Title: Equus caballus TINAGL1, Tubulointerstitial nephritis antigen like 1

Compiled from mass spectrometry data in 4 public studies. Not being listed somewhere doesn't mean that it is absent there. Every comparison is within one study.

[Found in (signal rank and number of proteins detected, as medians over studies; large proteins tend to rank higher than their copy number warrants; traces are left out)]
  common digital extensor tendon; no. 320 of 3800 (1 study)
  deep digital flexor tendon; no. 350 of 3900 (1 study)
  superficial digital flexor tendon; no. 460 of 4600 (1 study)
  left ventricle; no. 1600 of 3600 (2 studies, 1200 to 2100)
  left atrium; no. 1700 of 3100 (1 study)
  right atrium; no. 1900 of 3000 (1 study)
  right ventricle; no. 2800 of 4600 (1 study)

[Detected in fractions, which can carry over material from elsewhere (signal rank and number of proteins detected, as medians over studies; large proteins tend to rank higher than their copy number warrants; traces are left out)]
  myofibroblasts, culture medium; no. 120 of 610 (1 study)
  co-culture, culture medium; no. 180 of 600 (1 study)